# I79_015935 SWI/SNF-related matrix-associated actin-dependent regulator of chromatin subfamily B member 1 in Cricetulus griseus

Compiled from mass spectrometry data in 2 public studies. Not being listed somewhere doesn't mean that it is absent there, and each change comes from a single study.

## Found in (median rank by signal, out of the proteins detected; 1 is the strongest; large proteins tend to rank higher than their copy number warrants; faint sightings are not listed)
- CHO-K1 cells [#1600 of 5000 (2 studies, 1200 to 1900)]
- CHO-K1GS cells [#1900 of 4700 (1 study)]

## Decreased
- stationary phase (168 h) vs exponential growth phase (96 h), in non-antibody-producing CHO-K1GS cells grown in shake-flask culture: 1.6-fold (n=4)